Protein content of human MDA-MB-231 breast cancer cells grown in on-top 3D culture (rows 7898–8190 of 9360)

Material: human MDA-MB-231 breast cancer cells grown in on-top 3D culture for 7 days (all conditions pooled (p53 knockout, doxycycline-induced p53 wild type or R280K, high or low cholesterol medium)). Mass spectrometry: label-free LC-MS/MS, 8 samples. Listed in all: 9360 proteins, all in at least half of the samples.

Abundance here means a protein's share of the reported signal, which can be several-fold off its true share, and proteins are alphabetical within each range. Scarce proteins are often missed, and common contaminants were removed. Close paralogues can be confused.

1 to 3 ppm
Symbol,Description
AASDH,Beta-alanine-activating enzyme
ABHD15,Protein ABHD15
ADGRA3,Adhesion G protein-coupled receptor A3
ADGRG6,Adhesion G-protein coupled receptor G6
ADRA1B,Alpha-1B adrenergic receptor
AHCYL2,Adenosylhomocysteinase 3
AKNA,Microtubule organization protein AKNA
ALKBH7,"Alpha-ketoglutarate-dependent dioxygenase alkB homolog 7, mitochondrial"
ANGEL1,Protein angel homolog 1
ANKRD13C,Ankyrin repeat domain-containing protein 13C
ANKRD16,Ankyrin repeat domain-containing protein 16
ANKRD26,Ankyrin repeat domain-containing protein 26
APPBP2,Amyloid protein-binding protein 2
ARHGAP11A,Rho GTPase-activating protein 11A
ARHGEF10L,Rho guanine nucleotide exchange factor 10-like protein
ARMC5,Armadillo repeat-containing protein 5
ARSK,Arylsulfatase K
ARVCF,Splicing regulator ARVCF
ASRGL1,Isoaspartyl peptidase/L-asparaginase
ATPSCKMT,ATP synthase subunit C lysine N-methyltransferase
B4GALT2,"Beta-1,4-galactosyltransferase 2"
B4GALT4,"Beta-1,4-galactosyltransferase 4"
B9D2,B9 domain-containing protein 2
BEND7,BEN domain-containing protein 7
BHLHE40,Class E basic helix-loop-helix protein 40
BOLA1,BolA-like protein 1
BRMS1,Breast cancer metastasis-suppressor 1
BTBD10,BTB/POZ domain-containing protein 10
C1orf52,UPF0690 protein C1orf52
CAMK4,Calcium/calmodulin-dependent protein kinase type IV
CAMKK1,Calcium/calmodulin-dependent protein kinase kinase 1
CAPN6,Calpain-6
CCDC77,Coiled-coil domain-containing protein 77
CDC25B,M-phase inducer phosphatase 2
CDON,Cell adhesion molecule-related/down-regulated by oncogenes
CEP164,Centrosomal protein of 164 kDa
CEP89,Centrosomal protein of 89 kDa
CGRRF1,Cell growth regulator with RING finger domain protein 1
CHMP4C,Charged multivesicular body protein 4c
CMTR2,Cap-specific mRNA (nucleoside-2'-O-)-methyltransferase 2
COBLL1,Cordon-bleu protein-like 1
COP1,E3 ubiquitin-protein ligase COP1
CORO2B,Coronin-2B
CPB2,Carboxypeptidase B2
CPEB2,Cytoplasmic polyadenylation element-binding protein 2
CRLF1,Cytokine receptor-like factor 1
DALRD3,DALR anticodon-binding domain-containing protein 3
DAPK2,Death-associated protein kinase 2
DCBLD1,"Discoidin, CUB and LCCL domain-containing protein 1"
DMWD,Dystrophia myotonica WD repeat-containing protein
DPF3,Zinc finger protein DPF3
DUSP5,Dual specificity protein phosphatase 5
DYNC2LI1,Cytoplasmic dynein 2 light intermediate chain 1
EEF1AKMT2,EEF1A lysine methyltransferase 2
EFHD1,EF-hand domain-containing protein D1
EGFL7,Epidermal growth factor-like protein 7
ELAPOR2,Endosome/lysosome-associated apoptosis and autophagy regulator family member 2
EPM2A,Laforin
EPSTI1,Epithelial-stromal interaction protein 1
EXD3,Exonuclease mut-7 homolog
EXOG,"Nuclease EXOG, mitochondrial"
EZH1,Histone-lysine N-methyltransferase EZH1
FABP3,"Fatty acid-binding protein, heart"
FAM171A2,Protein FAM171A2
FAM219A,Protein FAM219A
FAM219B,Protein FAM219B
FANCA,Fanconi anemia group A protein
FBXL19,F-box/LRR-repeat protein 19
FGFR1,Fibroblast growth factor receptor 1
FKBP11,Peptidyl-prolyl cis-trans isomerase FKBP11
FRMD3,FERM domain-containing protein 3
FRMD8P1,Putative FERM domain-containing protein FRMD8P1
FRRS1,Ferric-chelate reductase 1
GATA6,Transcription factor GATA-6
GBP5,Guanylate-binding protein 5
GCH1,GTP cyclohydrolase 1
GINS1,DNA replication complex GINS protein PSF1
GLMP,Glycosylated lysosomal membrane protein
GNB5,Guanine nucleotide-binding protein subunit beta-5
GPATCH2L,G patch domain-containing protein 2-like
GPBP1L1,Vasculin-like protein 1
GPRASP2,G-protein coupled receptor-associated sorting protein 2
GTF3A,Transcription factor IIIA
H2BC1,Histone H2B type 1-A
HDAC5,Histone deacetylase 5
HID1,Protein HID1
HIF1A,Hypoxia-inducible factor 1-alpha
HMGXB3,HMG domain-containing protein 3
HRH1,Histamine H1 receptor
HYLS1,Centriolar and ciliogenesis-associated protein HYLS1
IFT80,Intraflagellar transport protein 80 homolog
IGFBP3,Insulin-like growth factor-binding protein 3
IL4R,Interleukin-4 receptor subunit alpha
ING1,Inhibitor of growth protein 1
INPP5B,"Type II inositol 1,4,5-trisphosphate 5-phosphatase"
ISL2,Insulin gene enhancer protein ISL-2
ITFG2,KICSTOR complex protein ITFG2
JUND,Transcription factor JunD
KAT2B,Histone acetyltransferase KAT2B
KATNBL1,KATNB1-like protein 1
KDM4C,Lysine-specific demethylase 4C
KIAA0586,Protein TALPID3
LAD1,Ladinin-1
LDB3,LIM domain-binding protein 3
LFNG,"Beta-1,3-N-acetylglucosaminyltransferase lunatic fringe"
LIPE,Hormone-sensitive lipase
LIPG,Endothelial lipase
LIPH,Lipase member H
LSM10,U7 snRNA-associated Sm-like protein LSm10
LSM11,U7 snRNA-associated Sm-like protein LSm11
MAP2K5,Dual specificity mitogen-activated protein kinase kinase 5
MAPKAPK5,MAP kinase-activated protein kinase 5
MAST2,Microtubule-associated serine/threonine-protein kinase 2
MCEE,"Methylmalonyl-CoA epimerase, mitochondrial"
MCM9,DNA helicase MCM9
MCRIP2,MAPK regulated corepressor interacting protein 2
MDK,Midkine
MEGF8,Multiple epidermal growth factor-like domains protein 8
MIER2,Mesoderm induction early response protein 2
MLXIPL,Carbohydrate-responsive element-binding protein
MREG,Melanoregulin
MRM2,"rRNA methyltransferase 2, mitochondrial"
MSANTD4,Myb/SANT-like DNA-binding domain-containing protein 4
MSX1,Homeobox protein MSX-1
MXRA7,Matrix-remodeling-associated protein 7
NDOR1,NADPH-dependent diflavin oxidoreductase 1
NEK4,Serine/threonine-protein kinase Nek4
NFE2L1,Endoplasmic reticulum membrane sensor NFE2L1
NOL4L,Nucleolar protein 4-like
NPRL2,GATOR1 complex protein NPRL2
NR1H3,Oxysterols receptor LXR-alpha
NTSR1,Neurotensin receptor type 1
ODAD2,Outer dynein arm-docking complex subunit 2
ORMDL2,ORM1-like protein 2
PABIR1,PPP2R1A-PPP2R2A-interacting phosphatase regulator 1
PALM,Paralemmin-1
PDE4D,"3',5'-cyclic-AMP phosphodiesterase 4D"
PHTF1,Protein PHTF1
PIGX,"GPI alpha-1,4-mannosyltransferase I, stabilizing subunit"
PIMREG,Protein PIMREG
PITPNC1,Cytoplasmic phosphatidylinositol transfer protein 1
PKNOX1,Homeobox protein PKNOX1
PLA2G4A,Cytosolic phospholipase A2
PLEK2,Pleckstrin-2
PLEKHA8,Pleckstrin homology domain-containing family A member 8
PLPP6,Polyisoprenoid diphosphate/phosphate phosphohydrolase PLPP6
POC1B,POC1 centriolar protein homolog B
PPARD,Peroxisome proliferator-activated receptor delta
PPM1L,Protein phosphatase 1L
PPP1R9A,Neurabin-1
PRKAR2B,cAMP-dependent protein kinase type II-beta regulatory subunit
PRKCZ,Protein kinase C zeta type
PRMT6,Protein arginine N-methyltransferase 6
PXMP2,Peroxisomal membrane protein 2
RBM41,RNA-binding protein 41
RC3H2,Roquin-2
RCBTB1,RCC1 and BTB domain-containing protein 1
RCOR2,REST corepressor 2
RELL1,RELT-like protein 1
RFXANK,DNA-binding protein RFXANK
RGS12,Regulator of G-protein signaling 12
RGS19,Regulator of G-protein signaling 19
RNF113B,RING finger protein 113B
RNF141,RING finger protein 141
RNF19A,E3 ubiquitin-protein ligase RNF19A
RNF216,E3 ubiquitin-protein ligase RNF216
RNF8,E3 ubiquitin-protein ligase RNF8
RNFT1,E3 ubiquitin-protein ligase RNFT1
RTKN,Rhotekin
RUSC2,AP-4 complex accessory subunit RUSC2
S100PBP,S100P-binding protein
SCMH1,Polycomb protein SCMH1
SDC1,Syndecan-1
SDC2,Syndecan-2
SEC14L4,SEC14-like protein 4
SEMA3A,Semaphorin-3A
SEPHS2,"Selenide, water dikinase 2"
SERINC5,Serine incorporator 5
SFXN5,Sideroflexin-5
SGO1,Shugoshin 1
SHROOM1,Protein Shroom1
SIGIRR,Single Ig IL-1-related receptor
SLC25A26,Mitochondrial S-adenosylmethionine carrier protein
SLC25A37,Mitoferrin-1
SLC25A42,Mitochondrial coenzyme A transporter SLC25A42
SLC27A6,Long-chain fatty acid transport protein 6
SLC2A13,Proton myo-inositol cotransporter
SLC38A5,Sodium-coupled neutral amino acid transporter 5
SLC43A1,Large neutral amino acids transporter small subunit 3
SLFN13,Schlafen family member 13
SMIM7,Small integral membrane protein 7
SNTA1,Alpha-1-syntrophin
SS18L1,Calcium-responsive transactivator
SYNC,Syncoilin
SZT2,KICSTOR complex protein SZT2
TCF3,Transcription factor E2-alpha
TEX30,Testis-expressed protein 30
THRA,Thyroid hormone receptor alpha
TM7SF3,Transmembrane 7 superfamily member 3
TMEM120B,Transmembrane protein 120B
TMEM143,Transmembrane protein 143
TNC,Tenascin
TNFSF10,Tumor necrosis factor ligand superfamily member 10
TNKS,Poly [ADP-ribose] polymerase tankyrase-1
TP53I11,Tumor protein p53-inducible protein 11
TPCN2,Two pore channel protein 2
TRIM59,Tripartite motif-containing protein 59
TRPM7,Transient receptor potential cation channel subfamily M member 7
TSKU,Tsukushi
TTC39B,Tetratricopeptide repeat protein 39B
TUBE1,Tubulin epsilon chain
UBXN8,UBX domain-containing protein 8
UVSSA,UV-stimulated scaffold protein A
VSIG10,V-set and immunoglobulin domain-containing protein 10
VWA5B2,von Willebrand factor A domain-containing protein 5B2
VWDE,von Willebrand factor D and EGF domain-containing protein
WASF1,Actin-binding protein WASF1
WDR25,WD repeat-containing protein 25
WDR73,Integrator complex assembly factor WDR73
WHR1,Winged helix repair factor 1
XRCC3,DNA repair protein XRCC3
ZBED1,E3 SUMO-protein ligase ZBED1
ZBTB4,Zinc finger and BTB domain-containing protein 4
ZC3H10,Zinc finger CCCH domain-containing protein 10
ZCCHC7,Zinc finger CCHC domain-containing protein 7
ZDHHC14,Palmitoyltransferase ZDHHC14
ZDHHC8,Palmitoyltransferase ZDHHC8
ZNF124,Zinc finger protein 124
ZNF155,Zinc finger protein 155
ZNF17,Zinc finger protein 17
ZNF184,Zinc finger protein 184
ZNF45,Zinc finger protein 45
ZNF460,Zinc finger protein 460
ZNF484,Zinc finger protein 484
ZNF655,Zinc finger protein 655
ZNF691,Zinc finger protein 691
ZNF813,Zinc finger protein 813
ZNF827,Zinc finger protein 827
ZNRD2,Protein ZNRD2

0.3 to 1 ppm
Symbol,Description
ACTN3,Alpha-actinin-3
AEBP2,Zinc finger protein AEBP2
ANAPC11,Anaphase-promoting complex subunit 11
ANKRD39,Ankyrin repeat domain-containing protein 39
ANXA10,Annexin A10
ATXN7L3,Ataxin-7-like protein 3
C1orf21,Uncharacterized protein C1orf21
CBFA2T2,Protein CBFA2T2
CDH4,Cadherin-4
CEP95,Centrosomal protein of 95 kDa
COA8,Cytochrome c oxidase assembly factor 8
CXXC5,CXXC-type zinc finger protein 5
DENND5A,DENN domain-containing protein 5A
DSE,Dermatan-sulfate epimerase
EEIG2,EEIG family member 2
EVL,Ena/VASP-like protein
FBXW7,F-box/WD repeat-containing protein 7
FUT4,"Alpha-(1,3)-fucosyltransferase 4"
GEMIN7,Gem-associated protein 7
GGT7,Glutathione hydrolase 7
GPRC5B,G-protein coupled receptor family C group 5 member B
KBTBD7,Kelch repeat and BTB domain-containing protein 7
KLHL9,Kelch-like protein 9
L1RE1,LINE-1 retrotransposable element ORF1 protein
LAIR1,Leukocyte-associated immunoglobulin-like receptor 1
LAMC3,Laminin subunit gamma-3
LRFN3,Leucine-rich repeat and fibronectin type-III domain-containing protein 3
MLLT10,Protein AF-10
MTMR10,Myotubularin-related protein 10
NTHL1,Endonuclease III-like protein 1
ORC6,Origin recognition complex subunit 6
PACSIN1,Protein kinase C and casein kinase substrate in neurons protein 1
PEX10,Peroxisome biogenesis factor 10
PEX26,Peroxisome assembly protein 26
PLEKHH2,Pleckstrin homology domain-containing family H member 2
POTEI,POTE ankyrin domain family member I
PPP1R3F,Protein phosphatase 1 regulatory subunit 3F
PSMC3IP,Homologous-pairing protein 2 homolog
RGL3,Ral guanine nucleotide dissociation stimulator-like 3
RNF146,E3 ubiquitin-protein ligase RNF146
RTN2,Reticulon-2
SHB,SH2 domain-containing adapter protein B
SSBP2,Single-stranded DNA-binding protein 2
STARD4,StAR-related lipid transfer protein 4
SUFU,Suppressor of fused homolog
TICAM1,TIR domain-containing adapter molecule 1
TICRR,Treslin
TMEM179B,Transmembrane protein 179B
TMEM44,Transmembrane protein 44
TMT1B,Thiol S-methyltransferase TMT1B
TNFAIP8,Tumor necrosis factor alpha-induced protein 8
TOB2,Protein Tob2
UPP2,Uridine phosphorylase 2
ZBTB20,Zinc finger and BTB domain-containing protein 20